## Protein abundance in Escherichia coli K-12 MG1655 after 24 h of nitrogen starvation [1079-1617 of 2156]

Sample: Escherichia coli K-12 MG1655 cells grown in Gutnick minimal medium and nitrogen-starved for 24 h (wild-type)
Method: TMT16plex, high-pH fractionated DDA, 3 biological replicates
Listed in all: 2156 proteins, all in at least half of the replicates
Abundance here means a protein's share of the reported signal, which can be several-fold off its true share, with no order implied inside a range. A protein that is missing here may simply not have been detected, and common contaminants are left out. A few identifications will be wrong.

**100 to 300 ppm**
aaaT L-amino acid N-acetyltransferase AaaT [P46854]
aaeR HTH-type transcriptional activator AaeR [P67662]
aceK Isocitrate dehydrogenase kinase/phosphatase [P11071]
add Adenosine deaminase [P22333]
agaR Putative aga operon transcriptional repressor [P0ACK2]
aidB Putative acyl-CoA dehydrogenase AidB [P33224]
alr Alanine racemase, biosynthetic [P0A6B4]
alsB D-allose-binding periplasmic protein [P39265]
ampC Beta-lactamase [P00811]
ansA L-asparaginase 1 [P0A962]
argF Ornithine carbamoyltransferase subunit F [P06960]
aroD 3-dehydroquinate dehydratase [P05194]
asmA Protein AsmA [P28249]
baeS Signal transduction histidine-protein kinase BaeS [P30847]
bioD1 ATP-dependent dethiobiotin synthetase BioD 1 [P13000]
bisC Biotin sulfoxide reductase [P20099]
cca Multifunctional CCA protein [P06961]
cdh CDP-diacylglycerol pyrophosphatase [P06282]
clsA Cardiolipin synthase A [P0A6H8]
clsB Cardiolipin synthase B [P0AA84]
cmoA Carboxy-S-adenosyl-L-methionine synthase [P76290]
cohE Prophage repressor CohE [P75974]
cpxA Sensor histidine kinase CpxA [P0AE82]
csqR HTH-type transcriptional repressor CsqR [P32144]
csrD RNase E specificity factor CsrD [P13518]
cydD Glutathione/L-cysteine transport system ATP-binding/permease protein CydD [P29018]
cyoB Cytochrome bo(3) ubiquinol oxidase subunit 1 [P0ABI8]
cysD Sulfate adenylyltransferase subunit 2 [P21156]
dcrB Inner membrane lipoprotein DcrB [P0AEE1]
dcuA C4-dicarboxylate transporter DcuA [P0ABN5]
ddlB D-alanine--D-alanine ligase B [P07862]
dgcQ Probable diguanylate cyclase DgcQ [P76330]
dnaA Chromosomal replication initiator protein DnaA [P03004]
dnaX DNA polymerase III subunit tau [P06710]
dxs 1-deoxy-D-xylulose-5-phosphate synthase [P77488]
entF Enterobactin synthase component F [P11454]
epd D-erythrose-4-phosphate dehydrogenase [P0A9B6]
fabD Malonyl CoA-acyl carrier protein transacylase [P0AAI9]
fdhE Protein FdhE [P13024]
fimC Chaperone protein FimC [P31697]
flgI Flagellar P-ring protein [P0A6S3]
flu Antigen 43 [P39180]
folA Dihydrofolate reductase [P0ABQ4]
folE GTP cyclohydrolase 1 [P0A6T5]
folP Dihydropteroate synthase [P0AC13]
fruK 1-phosphofructokinase [P0AEW9]
gadC Glutamate/gamma-aminobutyrate antiporter [P63235]
galR HTH-type transcriptional regulator GalR [P03024]
glf UDP-galactopyranose mutase [P37747]
glnQ Glutamine transport ATP-binding protein GlnQ [P10346]
glpD Aerobic glycerol-3-phosphate dehydrogenase [P13035]
glpX Fructose-1,6-bisphosphatase 1 class 2 [P0A9C9]
glrK Sensor histidine kinase GlrK [P52101]
gltL Glutamate/aspartate import ATP-binding protein GltL [P0AAG3]
gmhB D-glycero-beta-D-manno-heptose-1,7-bisphosphate 7-phosphatase [P63228]
gppA Guanosine-5'-triphosphate,3'-diphosphate pyrophosphatase [P25552]
grxA Glutaredoxin 1 [P68688]
gsiD Glutathione transport system permease protein GsiD [P75799]
guaD Guanine deaminase [P76641]
hemC Porphobilinogen deaminase [P06983]
hemG Protoporphyrinogen IX dehydrogenase [quinone] [P0ACB4]
hflD High frequency lysogenization protein HflD [P25746]
hsdM Type I restriction enzyme EcoKI methylase subunit [P08957]
hupB DNA-binding protein HU-beta [P0ACF4]
ilvH Acetolactate synthase isozyme 3 small subunit [P00894]
kefC Glutathione-regulated potassium-efflux system protein KefC [P03819]
kefG Glutathione-regulated potassium-efflux system ancillary protein KefG [P0A756]
ldcC Constitutive lysine decarboxylase [P52095]
lnt Apolipoprotein N-acyltransferase [P23930]
lolC Lipoprotein-releasing system transmembrane protein LolC [P0ADC3]
lolD Lipoprotein-releasing system ATP-binding protein LolD [P75957]
lplA Lipoate-protein ligase A [P32099]
lptA Lipopolysaccharide export system protein LptA [P0ADV1]
lpxB Lipid-A-disaccharide synthase [P10441]
lpxC UDP-3-O-acyl-N-acetylglucosamine deacetylase [P0A725]
lrhA Probable HTH-type transcriptional regulator LrhA [P36771]
malY Protein MalY [P23256]
matP Macrodomain Ter protein [P0A8N0]
mdaB NADPH:quinone oxidoreductase MdaB [P0AEY5]
mdtA Multidrug resistance protein MdtA [P76397]
mdtB Multidrug resistance protein MdtB [P76398]
mdtF Multidrug resistance protein MdtF [P37637]
mdtK Multidrug resistance protein MdtK [P37340]
mgsA Methylglyoxal synthase [P0A731]
mipA MltA-interacting protein [P0A908]
mlaD Intermembrane phospholipid transport system binding protein MlaD [P64604]
mliC Membrane-bound lysozyme inhibitor of C-type lysozyme [P28224]
mmuM Homocysteine S-methyltransferase [Q47690]
mnmG tRNA uridine 5-carboxymethylaminomethyl modification enzyme MnmG [P0A6U3]
mog Molybdopterin adenylyltransferase [P0AF03]
mpl UDP-N-acetylmuramate--L-alanyl-gamma-D-glutamyl-meso-2,6-diaminoheptandioate ligase [P37773]
mprA Transcriptional repressor MprA [P0ACR9]
msyB Acidic protein MsyB [P25738]
mug G/U mismatch-specific DNA glycosylase [P0A9H1]
murF UDP-N-acetylmuramoyl-tripeptide--D-alanyl-D-alanine ligase [P11880]
nagD Ribonucleotide monophosphatase NagD [P0AF24]
nagZ Beta-hexosaminidase [P75949]
nfsA Oxygen-insensitive NADPH nitroreductase [P17117]
nlpI Lipoprotein NlpI [P0AFB1]
oppC Oligopeptide transport system permease protein OppC [P0AFH6]
parC DNA topoisomerase 4 subunit A [P0AFI2]
patA Putrescine aminotransferase [P42588]
pdeA Probable cyclic di-GMP phosphodiesterase PdeA [P23842]
pdeL Cyclic di-GMP phosphodiesterase PdeL [P21514]
pdxK Pyridoxine/pyridoxal/pyridoxamine kinase [P40191]
pfkB ATP-dependent 6-phosphofructokinase isozyme 2 [P06999]
phoE Outer membrane porin PhoE [P02932]
potC Spermidine/putrescine transport system permease protein PotC [P0AFK6]
pqiB Intermembrane transport protein PqiB [P43671]
proQ RNA chaperone ProQ [P45577]
ptsN Nitrogen regulatory protein [P69829]
rapZ RNase adapter protein RapZ [P0A894]
rbbA Ribosome-associated ATPase [P37624]
rbn Ribonuclease BN [P0A8V0]
rdsA Ribosomal RNA dihydrouridine synthase [P37631]
relE mRNA interferase toxin RelE [P0C077]
ribE 6,7-dimethyl-8-ribityllumazine synthase [P61714]
rimM Ribosome maturation factor RimM [P0A7X6]
rlmD 23S rRNA (uracil(1939)-C(5))-methyltransferase RlmD [P55135]
rlmG Ribosomal RNA large subunit methyltransferase G [P42596]
rpmC Large ribosomal subunit protein uL29 [P0A7M6]
rpoE ECF RNA polymerase sigma-E factor [P0AGB6]
rpoS RNA polymerase sigma factor RpoS [P13445]
rsmG Ribosomal RNA small subunit methyltransferase G [P0A6U5]
rssB Regulator of RpoS [P0AEV1]
rstA Transcriptional regulatory protein RstA [P52108]
rutB Ureidoacrylate amidohydrolase RutB [P75897]
ruvA Holliday junction branch migration complex subunit RuvA [P0A809]
sad Succinate semialdehyde dehydrogenase [NAD(P)+] Sad [P76149]
sdhD Succinate dehydrogenase hydrophobic membrane anchor subunit [P0AC44]
sgrR HTH-type transcriptional regulator SgrR [P33595]
slyD FKBP-type peptidyl-prolyl cis-trans isomerase SlyD [P0A9K9]
sohB Probable protease SohB [P0AG14]
solA N-methyl-L-tryptophan oxidase [P40874]
speE Polyamine aminopropyltransferase [P09158]
sufB Iron-sulfur cluster assembly protein SufB [P77522]
sufS Cysteine desulfurase [P77444]
tcyN L-cystine transport system ATP-binding protein TcyN [P37774]
tehB Tellurite methyltransferase [P25397]
tesB Acyl-CoA thioesterase 2 [P0AGG2]
thiE Thiamine-phosphate synthase [P30137]
thiI tRNA sulfurtransferase [P77718]
thiQ Thiamine import ATP-binding protein ThiQ [P31548]
tolQ Tol-Pal system protein TolQ [P0ABU9]
tonB Protein TonB [P02929]
trhP tRNA hydroxylation protein P [P76403]
trmD tRNA (guanine-N(1)-)-methyltransferase [P0A873]
truA tRNA pseudouridine synthase A [P07649]
tsx Nucleoside-specific channel-forming protein Tsx [P0A927]
ung Uracil-DNA glycosylase [P12295]
uppP Undecaprenyl-diphosphatase [P60932]
usg USG-1 protein [P08390]
uspF Universal stress protein F [P37903]
uvrD DNA helicase II [P03018]
uxuB D-mannonate oxidoreductase [P39160]
wecC UDP-N-acetyl-D-mannosamine dehydrogenase [P27829]
wecE dTDP-4-amino-4,6-dideoxygalactose transaminase [P27833]
xynR HTH-type transcriptional regulator XynR [P77300]
yajG Uncharacterized lipoprotein YajG [P0ADA5]
ybaK Cys-tRNA(Pro)/Cys-tRNA(Cys) deacylase YbaK [P0AAR3]
ybbO Uncharacterized oxidoreductase YbbO [P0AFP4]
ybdG Mechanosensing system component YbdG [P0AAT4]
ybhK Putative gluconeogenesis factor [P75767]
ybjT Putative NAD(P)-binding protein YbjT [P75822]
ycaC Probable hydrolase YcaC [P21367]
ycbB Probable L,D-transpeptidase YcbB [P22525]
ycbX Uncharacterized protein YcbX [P75863]
yceH UPF0502 protein YceH [P29217]
ycfL Uncharacterized protein YcfL [P75946]
ycfP UPF0227 protein YcfP [P0A8E1]
ycgM Oxaloacetate tautomerase YcgM [P76004]
ychF Ribosome-binding ATPase YchF [P0ABU2]
yciF Protein YciF [P21362]
yciT Uncharacterized HTH-type transcriptional regulator YciT [P76034]
ycjF UPF0283 membrane protein YcjF [P0A8R7]
ydcF Protein YdcF [P34209]
yddH Uncharacterized protein YddH [P76121]
yebY Uncharacterized protein YebY [P64506]
yedI Inner membrane protein YedI [P46125]
yegS Lipid kinase YegS [P76407]
yejM Inner membrane protein YejM [P0AD27]
yfdH Prophage bactoprenol glucosyl transferase homolog [P77293]
yfiH Purine nucleoside phosphorylase YfiH [P33644]
yfjD UPF0053 inner membrane protein YfjD [P37908]
ygaP Thiosulfate sulfurtransferase YgaP [P55734]
yggL Uncharacterized protein YggL [P38521]
ygiW Protein YgiW [P0ADU5]
yiaJ DNA-binding transcriptional repressor YiaJ [P37671]
yieP Uncharacterized HTH-type transcriptional regulator YieP [P31475]
yigB 5-amino-6-(5-phospho-D-ribitylamino)uracil phosphatase YigB [P0ADP0]
yiiQ Uncharacterized protein YiiQ [P32160]
yiiS UPF0381 protein YiiS [P32162]
yjiN Uncharacterized protein YjiN [P39385]
ypfH Esterase YpfH [P76561]
yqfB N(4)-acetylcytidine amidohydrolase [P67603]
yqgF Putative pre-16S rRNA nuclease [P0A8I1]
yrdA Protein YrdA [P0A9W9]

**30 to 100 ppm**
acrD Probable aminoglycoside efflux pump [P24177]
allE (S)-ureidoglycine aminohydrolase [P75713]
amiA N-acetylmuramoyl-L-alanine amidase AmiA [P36548]
ampE Protein AmpE [P0AE14]
apaG Protein ApaG [P62672]
apaH Bis(5'-nucleosyl)-tetraphosphatase [symmetrical] [P05637]
apbE FAD:protein FMN transferase [P0AB85]
aphA Class B acid phosphatase [P0AE22]
araF L-arabinose-binding periplasmic protein [P02924]
argA Amino-acid acetyltransferase [P0A6C5]
argC N-acetyl-gamma-glutamyl-phosphate reductase [P11446]
argP HTH-type transcriptional regulator ArgP [P0A8S1]
arsC Arsenate reductase [P0AB96]
astB N-succinylarginine dihydrolase [P76216]
astE Succinylglutamate desuccinylase [P76215]
atpC ATP synthase epsilon chain [P0A6E6]
avtA Valine--pyruvate aminotransferase [P09053]
bcsB Cyclic di-GMP-binding protein [P37652]
cfa Cyclopropane-fatty-acyl-phospholipid synthase [P0A9H7]
cheA Chemotaxis protein CheA [P07363]
clpP ATP-dependent Clp protease proteolytic subunit [P0A6G7]
coaA Pantothenate kinase [P0A6I3]
coaD Phosphopantetheine adenylyltransferase [P0A6I6]
cobB NAD-dependent protein deacylase [P75960]
comR HTH-type transcriptional repressor ComR [P75952]
creB Transcriptional regulatory protein CreB [P08368]
csdA Cysteine desulfurase CsdA [Q46925]
csdE Sulfur acceptor protein CsdE [P0AGF2]
cspE Cold shock-like protein CspE [P0A972]
curA NADPH-dependent curcumin reductase [P76113]
cusC Cation efflux system protein CusC [P77211]
cusR Transcriptional regulatory protein CusR [P0ACZ8]
cydC Glutathione/L-cysteine transport system ATP-binding/permease protein CydC [P23886]
cytR HTH-type transcriptional repressor CytR [P0ACN7]
dapE Succinyl-diaminopimelate desuccinylase [P0AED7]
dcm DNA-cytosine methyltransferase [P0AED9]
dctA Aerobic C4-dicarboxylate transport protein [P0A830]
deaD ATP-dependent RNA helicase DeaD [P0A9P6]
dgcI Probable diguanylate cyclase DgcI [P75801]
dgcJ Probable diguanylate cyclase DgcJ [P76237]
dgkA Diacylglycerol kinase [P0ABN1]
diaA DnaA initiator-associating protein DiaA [P66817]
dinJ Antitoxin DinJ [Q47150]
djlA Co-chaperone protein DjlA [P31680]
dmsD Tat proofreading chaperone DmsD [P69853]
dnaG DNA primase [P0ABS5]
dppC Dipeptide transport system permease protein DppC [P0AEG1]
dut Deoxyuridine 5'-triphosphate nucleotidohydrolase [P06968]
ebgR HTH-type transcriptional regulator EbgR [P06846]
efeB Deferrochelatase [P31545]
emtA Endo-type membrane-bound lytic murein transglycosylase A [P0C960]
entE Enterobactin synthase component E [P10378]
eptB Kdo(2)-lipid A phosphoethanolamine 7''-transferase [P37661]
eutB Ethanolamine ammonia-lyase large subunit [P0AEJ6]
eutL Bacterial microcompartment shell protein EutL [P76541]
evgS Sensor protein EvgS [P30855]
fadA 3-ketoacyl-CoA thiolase FadA [P21151]
fadD Long-chain-fatty-acid--CoA ligase [P69451]
fadI 3-ketoacyl-CoA thiolase FadI [P76503]
fadR Fatty acid metabolism regulator protein [P0A8V6]
fdnG Formate dehydrogenase, nitrate-inducible, major subunit [P24183]
fdx 2Fe-2S ferredoxin [P0A9R4]
fecA Fe(3+) dicitrate transport protein FecA [P13036]
fepA Ferrienterobactin receptor [P05825]
fepB Ferric enterobactin-binding periplasmic protein FepB [P0AEL6]
fepC Ferric enterobactin transport ATP-binding protein FepC [P23878]
fetB Probable iron export permease protein FetB [P77307]
fhuC Iron(3+)-hydroxamate import ATP-binding protein FhuC [P07821]
flgH Flagellar L-ring protein [P0A6S0]
flhA Flagellar biosynthesis protein FlhA [P76298]
fliG Flagellar motor switch protein FliG [P0ABZ1]
folC Dihydrofolate synthase/folylpolyglutamate synthase [P08192]
folK 2-amino-4-hydroxy-6-hydroxymethyldihydropteridine pyrophosphokinase [P26281]
folM Dihydromonapterin reductase [P0AFS3]
fpr Flavodoxin/ferredoxin--NADP reductase [P28861]
frdC Fumarate reductase subunit C [P0A8Q0]
ftsE Cell division ATP-binding protein FtsE [P0A9R7]
ftsP Cell division protein FtsP [P26648]
ftsX Cell division protein FtsX [P0AC30]
gatD Galactitol 1-phosphate 5-dehydrogenase [P0A9S3]
glaR HTH-type transcriptional repressor GlaR [P37338]
gldA Glycerol dehydrogenase [P0A9S5]
glnP Glutamine transport system permease protein GlnP [P0AEQ6]
gloB Hydroxyacylglutathione hydrolase GloB [P0AC84]
glsA2 Glutaminase 2 [P0A6W0]
glxK Glycerate 3-kinase [P77364]
gmk Guanylate kinase [P60546]
gpmB Probable phosphoglycerate mutase GpmB [P0A7A2]
gpr L-glyceraldehyde 3-phosphate reductase [Q46851]
gpsA Glycerol-3-phosphate dehydrogenase [NAD(P)+] [P0A6S7]
gpt Xanthine-guanine phosphoribosyltransferase [P0A9M5]
greB Transcription elongation factor GreB [P30128]
hcxA Hydroxycarboxylate dehydrogenase A [P45579]
hcxB Hydroxycarboxylate dehydrogenase B [P30178]
hda DnaA regulatory inactivator Hda [P69931]
hinT Purine nucleoside phosphoramidase [P0ACE7]
hipA Serine/threonine-protein kinase toxin HipA [P23874]
hisH Imidazole glycerol phosphate synthase subunit HisH [P60595]
hisI Histidine biosynthesis bifunctional protein HisIE [P06989]
hisQ Histidine/lysine/arginine/ornithine transport system permease protein HisQ [P52094]
hprS Sensor histidine kinase HprS [P76339]
hslO 33 kDa chaperonin [P0A6Y5]
hypE Carbamoyl dehydratase HypE [P24193]
idi Isopentenyl-diphosphate Delta-isomerase [Q46822]
ilvY HTH-type transcriptional regulator IlvY [P05827]
infA Translation initiation factor IF-1 [P69222]
intS Prophage integrase IntS [P37326]
ispD 2-C-methyl-D-erythritol 4-phosphate cytidylyltransferase [Q46893]
ispE 4-diphosphocytidyl-2-C-methyl-D-erythritol kinase [P62615]
ispU Ditrans,polycis-undecaprenyl-diphosphate synthase ((2E,6E)-farnesyl-diphosphate specific) [P60472]
kbl 2-amino-3-ketobutyrate coenzyme A ligase [P0AB77]
kdpE KDP operon transcriptional regulatory protein KdpE [P21866]
kdsC 3-deoxy-D-manno-octulosonate 8-phosphate phosphatase KdsC [P0ABZ4]
kup Low affinity potassium transport system protein Kup [P63183]
lacI Lactose operon repressor [P03023]
lamB Maltoporin [P02943]
lasT Uncharacterized tRNA/rRNA methyltransferase LasT [P37005]
leuD 3-isopropylmalate dehydratase small subunit [P30126]
lhgD L-2-hydroxyglutarate dehydrogenase [P37339]
lhr Lhr helicase/uracil glycosylase [P30015]
lolA Outer-membrane lipoprotein carrier protein [P61316]
lolE Lipoprotein-releasing system transmembrane protein LolE [P75958]
lpxL Lipid A biosynthesis lauroyltransferase [P0ACV0]
lpxM Lipid A biosynthesis myristoyltransferase [P24205]
lysA Diaminopimelate decarboxylase [P00861]
malK Maltose/maltodextrin import ATP-binding protein MalK [P68187]
mdlA Multidrug resistance-like ATP-binding protein MdlA [P77265]
mdtC Multidrug resistance protein MdtC [P76399]
menC o-succinylbenzoate synthase [P29208]
menD 2-succinyl-5-enolpyruvyl-6-hydroxy-3-cyclohexene-1-carboxylate synthase [P17109]
metAS Homoserine O-succinyltransferase [P07623]
metN Methionine import ATP-binding protein MetN [P30750]
miaB tRNA-2-methylthio-N(6)-dimethylallyladenosine synthase [P0AEI1]
minC Septum site-determining protein MinC [P18196]
mlc DNA-binding transcriptional repressor Mlc [P50456]
mltC Membrane-bound lytic murein transglycosylase C [P0C066]
mnmC tRNA 5-methylaminomethyl-2-thiouridine biosynthesis bifunctional protein MnmC [P77182]
mobB Molybdopterin-guanine dinucleotide biosynthesis adapter protein [P32125]
moeB Molybdopterin-synthase adenylyltransferase [P12282]
mrr Type IV methyl-directed restriction enzyme EcoKMrr [P24202]
msrA Peptide methionine sulfoxide reductase MsrA [P0A744]
msrP Protein-methionine-sulfoxide reductase catalytic subunit MsrP [P76342]
murB UDP-N-acetylenolpyruvoylglucosamine reductase [P08373]
murI Glutamate racemase [P22634]
murQ N-acetylmuramic acid 6-phosphate etherase [P76535]
mutS DNA mismatch repair protein MutS [P23909]
nac Nitrogen assimilation regulatory protein nac [Q47005]
nadK NAD kinase [P0A7B3]
nadR Trifunctional NAD biosynthesis/regulator protein NadR [P27278]
nanR HTH-type transcriptional repressor NanR [P0A8W0]
narH Respiratory nitrate reductase 1 beta chain [P11349]
nemR HTH-type transcriptional repressor NemR [P67430]
nnr Bifunctional NAD(P)H-hydrate repair enzyme Nnr [P31806]
nrdE Ribonucleoside-diphosphate reductase 2 subunit alpha [P39452]
nudE ADP compounds hydrolase NudE [P45799]
nudL Uncharacterized Nudix hydrolase NudL [P43337]
nuoH NADH-quinone oxidoreductase subunit H [P0AFD4]
nuoK NADH-quinone oxidoreductase subunit K [P0AFE4]
nupC Nucleoside permease NupC [P0AFF2]
obgE GTPase ObgE/CgtA [P42641]
oppB Oligopeptide transport system permease protein OppB [P0AFH2]
oxyR DNA-binding transcriptional dual regulator OxyR [P0ACQ4]
paaX Transcriptional repressor PaaX [P76086]
paaY Phenylacetic acid degradation protein PaaY [P77181]
pabB Aminodeoxychorismate synthase component 1 [P05041]
paeA Polyamine export protein [P0AE45]
pdeC Probable cyclic di-GMP phosphodiesterase PdeC [P32701]
pdeG Probable cyclic di-GMP phosphodiesterase PdeG [P75995]
pdeN Probable cyclic di-GMP phosphodiesterase PdeN [P76446]
pdeR Cyclic di-GMP phosphodiesterase PdeR [P77334]
pdxH Pyridoxine/pyridoxamine 5'-phosphate oxidase [P0AFI7]
perM Putative permease PerM [P0AFI9]
pgsA CDP-diacylglycerol--glycerol-3-phosphate 3-phosphatidyltransferase [P0ABF8]
phoR Phosphate regulon sensor protein PhoR [P08400]
phrB Deoxyribodipyrimidine photo-lyase [P00914]
pldA Phospholipase A1 [P0A921]
pldB Lysophospholipase L2 [P07000]
potG Putrescine transport ATP-binding protein PotG [P31134]
pqqU Pyrroloquinoline quinone transporter [P76115]
priA Replication restart protein PriA [P17888]
priC Replication restart protein PriC [P23862]
prkB Probable phosphoribulokinase [P0AEX5]
prlF Antitoxin PrlF [P15373]
pspC Phage shock protein C [P0AFN2]
pspF Psp operon transcriptional activator [P37344]
ptrB Protease 2 [P24555]
purE N5-carboxyaminoimidazole ribonucleotide mutase [P0AG18]
purN Phosphoribosylglycinamide formyltransferase [P08179]
puuR HTH-type transcriptional regulator PuuR [P0A9U6]
pxpA 5-oxoprolinase subunit A [P75746]
pxpB 5-oxoprolinase subunit B [P0AAV4]
qmcA Protein QmcA [P0AA53]
queD 6-carboxy-5,6,7,8-tetrahydropterin synthase [P65870]
rbsA Ribose import ATP-binding protein RbsA [P04983]
rbsK Ribokinase [P0A9J6]
rclA Probable pyridine nucleotide-disulfide oxidoreductase RclA [P77212]
rep ATP-dependent DNA helicase Rep [P09980]
rffH Glucose-1-phosphate thymidylyltransferase 2 [P61887]
rhlE ATP-dependent RNA helicase RhlE [P25888]
ribB 3,4-dihydroxy-2-butanone 4-phosphate synthase [P0A7J0]
rimL Ribosomal-protein-serine acetyltransferase [P13857]
rlmF Ribosomal RNA large subunit methyltransferase F [P75782]
rluF Dual-specificity RNA pseudouridine synthase RluF [P32684]
rnhA Ribonuclease HI [P0A7Y4]
rpsO Small ribosomal subunit protein uS15 [P0ADZ4]
rsmE Ribosomal RNA small subunit methyltransferase E [P0AGL7]
rsmJ Ribosomal RNA small subunit methyltransferase J [P68567]
rspR HTH-type transcriptional repressor RspR [P0ACM2]
rsxG Ion-translocating oxidoreductase complex subunit G [P77285]
rutA Pyrimidine monooxygenase RutA [P75898]
rutC 3-aminoacrylate deaminase RutC [P0AFQ5]
rutR HTH-type transcriptional regulator RutR [P0ACU2]
sapA Probable ABC transporter periplasmic-binding protein SapA [Q47622]
sapF Putrescine export system ATP-binding protein SapF [P0AAH8]
sbcC Nuclease SbcCD subunit C [P13458]
sbmA Peptide antibiotic transporter SbmA [P0AFY6]
selA L-seryl-tRNA(Sec) selenium transferase [P0A821]
selO Protein nucleotidyltransferase SelO [P77649]
serB Phosphoserine phosphatase [P0AGB0]
slmA Nucleoid occlusion factor SlmA [P0C093]
slyA Transcriptional regulator SlyA [P0A8W2]
speB Agmatinase [P60651]
speC Constitutive ornithine decarboxylase [P21169]
speD S-adenosylmethionine decarboxylase proenzyme [P0A7F6]
srkA Stress response kinase A [P0C0K3]
srlR Glucitol operon repressor [P15082]
sufD Iron-sulfur cluster assembly protein SufD [P77689]
sufE Cysteine desulfuration protein SufE [P76194]
tadA tRNA-specific adenosine deaminase [P68398]
tatE Sec-independent protein translocase protein TatE [P0A843]
tdk Thymidine kinase [P23331]
tesA Thioesterase 1/protease 1/lysophospholipase L1 [P0ADA1]
thiL Thiamine-monophosphate kinase [P0AGG0]
tldD Metalloprotease TldD [P0AGG8]
torT Periplasmic protein TorT [P38683]
treR HTH-type transcriptional regulator TreR [P36673]
trmB tRNA (guanine-N(7)-)-methyltransferase [P0A8I5]
trmH tRNA (guanosine(18)-2'-O)-methyltransferase [P0AGJ2]
truC tRNA pseudouridine synthase C [P0AA41]
tsaB tRNA threonylcarbamoyladenosine biosynthesis protein TsaB [P76256]
tsaC Threonylcarbamoyl-AMP synthase [P45748]
tsaD tRNA N6-adenosine threonylcarbamoyltransferase [P05852]
tsaE tRNA threonylcarbamoyladenosine biosynthesis protein TsaE [P0AF67]
tsgA Protein TsgA [P60778]
tus DNA replication terminus site-binding protein [P16525]
ubiB Probable protein kinase UbiB [P0A6A0]
ubiC Chorismate pyruvate-lyase [P26602]
ubiG Ubiquinone biosynthesis O-methyltransferase [P17993]
ubiI 2-octaprenylphenol hydroxylase [P25535]
ugpC sn-glycerol-3-phosphate import ATP-binding protein UgpC [P10907]
ulaR HTH-type transcriptional regulator UlaR [P0A9W0]
uspG Universal stress protein UP12 [P39177]
uvrY Response regulator UvrY [P0AED5]
uxuA Mannonate dehydratase [P24215]
uxuR Uxu operon transcriptional regulator [P39161]
waaJ Lipopolysaccharide 1,2-glucosyltransferase [P27129]
waaO Lipopolysaccharide glucosyltransferase WaaO [P27128]
waaP Lipopolysaccharide core heptose(I) kinase WaaP [P25741]
waaQ Lipopolysaccharide heptosyltransferase 3 [P25742]
waaY Lipopolysaccharide core heptose(II) kinase WaaY [P27240]
waaZ Probable 3-deoxy-manno-octulosonic acid transferase [P27241]
wecB UDP-N-acetylglucosamine 2-epimerase [P27828]
wecG UDP-N-acetyl-D-mannosaminuronic acid transferase [P27836]
xylF D-xylose-binding periplasmic protein [P37387]
yacC Uncharacterized protein YacC [P0AA95]
yafD UPF0294 protein YafD [P0A8U2]
yafS Uncharacterized protein YafS [P75672]
yahJ Uncharacterized protein YahJ [P77554]
yaiI UPF0178 protein YaiI [P0A8D3]
yaiL Uncharacterized protein YaiL [P51024]
yaiW Uncharacterized protein YaiW [P77562]
ybaB Nucleoid-associated protein YbaB [P0A8B5]
ybcH Uncharacterized protein YbcH [P37325]
ybdR Uncharacterized zinc-type alcohol dehydrogenase-like protein YbdR [P77316]
ybhF Probable multidrug ABC transporter ATP-binding protein YbhF [P0A9U1]
ybiU Uncharacterized protein YbiU [P75791]
ybiV Sugar phosphatase YbiV [P75792]
ybjL Putative transport protein YbjL [P60869]
ybjQ UPF0145 protein YbjQ [P0A8C1]
ybjS Uncharacterized protein YbjS [P75821]
ycaO Ribosomal protein S12 methylthiotransferase accessory factor YcaO [P75838]
ycaP UPF0702 transmembrane protein YcaP [P75839]
ycaR UPF0434 protein YcaR [P0AAZ7]
ycbJ Uncharacterized protein YcbJ [P0AB03]
yccA Modulator of FtsH protease YccA [P0AAC6]
yceF 7-methyl-GTP pyrophosphatase [P0A729]
yceM Putative oxidoreductase YceM [P75931]
ychN Protein YchN [P0AB52]
yciE Protein YciE [P21363]
yciG Uncharacterized protein YciG [P21361]
yciN Protein YciN [P0AB61]
ycjY Uncharacterized protein YcjY [P76049]
ydbL Probable chaperone-like protein YdbL [P76076]
ydcH Uncharacterized protein YdcH [P0ACW6]
ydcR Uncharacterized HTH-type transcriptional regulator YdcR [P77730]
ydeJ Protein YdeJ [P31131]
ydgD Uncharacterized serine protease YdgD [P76176]
ydjF Uncharacterized HTH-type transcriptional regulator YdjF [P77721]
yeaH UPF0229 protein YeaH [P76235]
yedJ Uncharacterized protein YedJ [P46144]
yedK Abasic site processing protein YedK [P76318]
yeeA Inner membrane protein YeeA [P33011]
yegR Uncharacterized protein YegR [P76406]
yehS Uncharacterized protein YehS [P33355]
yehX Glycine betaine uptake system ATP-binding protein YehX [P33360]
yfdI Uncharacterized protein YfdI [P76507]
yffB Protein YffB [P24178]
yfgJ Uncharacterized protein YfgJ [P76575]
yfhH Uncharacterized HTH-type transcriptional regulator YfhH [P37767]
ygbI Uncharacterized HTH-type transcriptional regulator YgbI [P52598]
ygdI Uncharacterized lipoprotein YgdI [P65292]
yggT Uncharacterized protein YggT [P64564]
yggU UPF0235 protein YggU [P52060]
yghJ Putative lipoprotein AcfD homolog [P0CK95]
ygiB UPF0441 protein YgiB [P0ADT2]
yhbS Uncharacterized N-acetyltransferase YhbS [P63417]
yhbY RNA-binding protein YhbY [P0AGK4]
yhdE dTTP/UTP pyrophosphatase [P25536]
yibQ Uncharacterized protein YibQ [P37691]
yigI Medium/long-chain acyl-CoA thioesterase YigI [P0ADP2]
yigL Pyridoxal phosphate phosphatase YigL [P27848]
yihI Der GTPase-activating protein YihI [P0A8H6]
yihX Alpha-D-glucose 1-phosphate phosphatase YihX [P0A8Y3]
yiiM Protein YiiM [P32157]
yjaH Uncharacterized protein YjaH [P32681]
yjbB Putative inorganic phosphate export protein YjbB [P0AF43]
yjcE Uncharacterized Na(+)/H(+) exchanger YjcE [P32703]
yjjJ Toxin YjjJ [P39410]
yjjX Inosine/xanthosine triphosphatase [P39411]
ynfL Uncharacterized HTH-type transcriptional regulator YnfL [P77559]
yniB Uncharacterized protein YniB [P76208]
ynjA Uncharacterized protein YnjA [P76222]
yobD UPF0266 membrane protein YobD [P67601]
yoeB Toxin YoeB [P69348]
ypdA Sensor histidine kinase YpdA [P0AA93]
yqgE UPF0301 protein YqgE [P0A8W5]
yqhC HTH-type transcriptional regulator YqhC [Q46855]
ytfB Cell division protein YtfB [P39310]
ytjB Probable inner membrane protein Smp [P0AGC7]
zapD Cell division protein ZapD [P36680]
zipA Cell division protein ZipA [P77173]
zur Zinc uptake regulation protein [P0AC51]